deoB (Phosphopentomutase) in Escherichia coli

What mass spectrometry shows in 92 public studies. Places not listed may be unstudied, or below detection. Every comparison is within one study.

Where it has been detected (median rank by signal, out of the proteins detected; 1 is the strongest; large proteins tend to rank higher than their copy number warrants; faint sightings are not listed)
* cultured cells (Escherichia coli with Escherichia phage hildybeyeler)	#160 of 2400 (1 study)
* biofilm	#160 of 2100 (2 studies, 100 to 210)
* adhered cells	#110 of 1000 (1 study)
* cultured cells (Escherichia coli with Eggerthella lenta)	#130 of 1300 (1 study)
* cultured cells (Escherichia coli with Piromyces finnis)	#140 of 1600 (1 study)
* cultured cells	#180 of 1600 (73 studies, middle half 110 to 260)
* cultured cells (Escherichia coli with Escherichia virus T7)	#280 of 2700 (1 study)
* SNU-C5 cells (Homo sapiens with Escherichia coli)	#4600 of 9100 (1 study)

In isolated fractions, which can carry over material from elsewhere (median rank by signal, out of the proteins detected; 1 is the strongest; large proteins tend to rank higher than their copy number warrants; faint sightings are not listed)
* cultured cells, outer membrane	#37 of 400 (1 study)
* cultured cells, Tris-soluble fraction	#81 of 830 (1 study)
* cultured cells, cell surface	#110 of 700 (1 study)
* cultured cells, OOPS interphase	#140 of 470 (1 study)
* culture medium (Escherichia phage lambda with Escherichia coli)	#260 of 1500 (1 study)
* cultured cells, membrane vesicles, gradient fraction 11	#300 of 1900 (1 study)
* cultured cells, 20S particles	#240 of 1100 (1 study)
* cultured cells, 30S ribosomal particles	#230 of 1000 (1 study)
* cultured cells, inclusion bodies	#300 of 1100 (1 study)
* cultured cells, insoluble fraction	#390 of 1500 (4 studies, 9 to 580)
* cultured cells, soluble high molecular weight fraction	#460 of 1800 (1 study)
* cultured cells, membrane vesicles	#440 of 1500 (1 study)
* cultured cells, soluble fraction	#590 of 2100 (1 study)

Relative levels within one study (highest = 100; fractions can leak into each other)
* fractions of cultured cells: Tris-soluble fraction 100

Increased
* editing-deficient IleRS vs wild-type IleRS, both with clpB deletion and norvaline added — Escherichia coli K-12 cells — 1.6× (n=4)
* norvaline added vs no addition, editing-deficient IleRS with clpB deletion — Escherichia coli K-12 cells — 1.7× (n=4)
* norvaline added vs no addition, editing-deficient IleRS — Escherichia coli K-12 cells — 1.7× (n=4)
* early stationary phase vs exponential phase — Escherichia coli K-12 DH5α cells grown in M9LB medium — 1.7× (n=3)
* early stationary phase vs exponential phase — OOPS interphase (protein-RNA adducts) from UV-cross-linked Escherichia coli K-12 DH5α cells grown in M9LB medium — 1.7× (n=3)
* 2,2'-dipyridyl (iron chelation) vs no chelator, in tusA deletion — Escherichia coli BW25113 cells grown anaerobically in LB with nitrate — 2.7× (n=3)
* evolved clones after 18 rounds of adaptive evolution vs starting unevolved strain — engineered fermentation-deficient Escherichia coli CM15 strain expressing the rBOX fatty-alcohol pathway, grown on glucose in M9 medium — 2.5× (n=3)
* EPEC-0 infection (2 h) vs uninfected — human SNU-C5 colorectal cancer cells — 7.8× (n=2)
* EPEC-1 infection (2 h) vs uninfected — human SNU-C5 colorectal cancer cells — 43× (n=2)
* EPEC-2 infection (2 h) vs uninfected — human SNU-C5 colorectal cancer cells — 32× (n=2)
* EPEC-1 TirAA infection (2 h) vs uninfected — human SNU-C5 colorectal cancer cells — 52× (n=2)

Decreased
* periplasmic hGH production (DsbA signal peptide) vs empty vector — Escherichia coli W3110 Δrha cells carrying a rhamnose-inducible expression vector, grown in LB — 9.1× (n=3)
* periplasmic hGH production (Hbp signal peptide) vs empty vector — Escherichia coli W3110 Δrha cells carrying a rhamnose-inducible expression vector, grown in LB — 5.6× (n=3)
* periplasmic hGH production (OmpA signal peptide) vs empty vector — Escherichia coli W3110 Δrha cells carrying a rhamnose-inducible expression vector, grown in LB — 7.1× (n=3)
* periplasmic hGH production (PhoA signal peptide) vs empty vector — Escherichia coli W3110 Δrha cells carrying a rhamnose-inducible expression vector, grown in LB — 4.5× (n=3)
* 90 min outgrowth vs stationary phase (0 min) — Escherichia coli K-12 cells growing in LB — 3.3× (n=2)
* miaA deletion vs wild type — extraintestinal pathogenic Escherichia coli strain UTI89 grown in LB to mid-log phase — 2.1× (n=3)
* hfq deletion vs wild type — Escherichia coli K-12 MG1655 cells grown in Gutnick minimal medium and nitrogen-starved for 24 h — 2.9× (n=3)
* 0.95 mM glyphosate from start (chronic) vs vehicle control — Escherichia coli K-12 MG1655 cultures in minimal medium — 1.9× (n=3)
* evolved K4Me2 vs K4e parental strain, during mevalonate production — engineered formatotrophic Escherichia coli K4 strains carrying the mevalonate pathway plasmid — 2.2× (n=4)
* evolved K4Me1 vs K4e parental strain — engineered formatotrophic Escherichia coli K4 strains — 1.6× (n=3)
* evolved K4Me2 vs K4e parental strain — engineered formatotrophic Escherichia coli K4 strains — 2.1× (n=3)
* stationary phase (22 h) vs exponential phase (3 h) — Escherichia coli BLR(DE3) cells grown in Luria Bertani broth — 2.4× (n=5)

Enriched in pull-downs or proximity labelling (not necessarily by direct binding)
* PpiD-SPA pull-down vs control pull-down — anti-FLAG pull-downs of peptidisc-reconstituted membrane proteome from Escherichia coli K-12 cells — 2.3× (n=6)
* Ap3A photoaffinity probe vs control compound con-1 — streptavidin pull-downs from wild-type Escherichia coli cell lysate — 11× (n=3)
* Ap4A photoaffinity probe with UV vs beads only — streptavidin pull-downs from wild-type Escherichia coli cell lysate — 33× (n=3)
* Ap4A photoaffinity probe vs control compound con-1 — streptavidin pull-downs from wild-type Escherichia coli cell lysate — 48× (n=3)
* Ap4A photoaffinity probe with UV vs without UV — streptavidin pull-downs from wild-type Escherichia coli cell lysate — 13× (n=3)
* DXPS-ABP 1 adduct pull-down vs biotin control — pull-downs from Escherichia coli MG1655 lysate with immobilized DXPS-ABP 1 adducts — 3.9× (n=3, technical repeats)

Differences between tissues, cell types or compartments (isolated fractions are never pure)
* Tris/Triton X-100-soluble fraction vs Tris-soluble fraction — Escherichia coli K-12 MG1655 cells grown in LB to early stationary phase — quantified only in Tris-soluble (n=3)
* outer membrane vesicles vs parent whole bacteria — Escherichia coli cultured cells — 51× lower (n=3)